Title: ccoP-2 (Cbb3-type cytochrome c oxidase subunit) in Pseudomonas putida

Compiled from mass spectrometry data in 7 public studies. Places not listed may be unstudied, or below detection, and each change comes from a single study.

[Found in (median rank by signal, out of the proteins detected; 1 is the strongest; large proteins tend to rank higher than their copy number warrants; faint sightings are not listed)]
- cultured cells	#870 of 1800 (7 studies, 670 to 1300)

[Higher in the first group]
- Pseudomonas putida KT2440 wild-type strain cultures | acetate vs glucose as carbon source | 2.3x (n=3)
- Pseudomonas putida KT2440 engineered strain 2595 | 24 h vs 8 h in deepwell plates | 1.9x (n=3)
- Pseudomonas putida KT2440 engineered strain 2595 | 48 h vs 8 h in deepwell plates | 2x (n=3)
- Pseudomonas putida KT2440 engineered strain 2595 | 24 h vs 8 h in tubes | 1.9x (n=3)
- Pseudomonas putida KT2440 engineered strain 2595 | 48 h vs 8 h in tubes | 1.8x (n=3)

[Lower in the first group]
- Pseudomonas putida KT2440 isoprenol-producing CRISPRi strains | CRISPRi of PP_0812, PP_4189 vs control strain | 4.5x (n=3)
- genome-reduced Pseudomonas putida KT2440 SEM1.4 cells grown on acetate minimal medium | acetate-evolved clone vs parental strain, both grown in 100 mM acetate | 3x (n=4)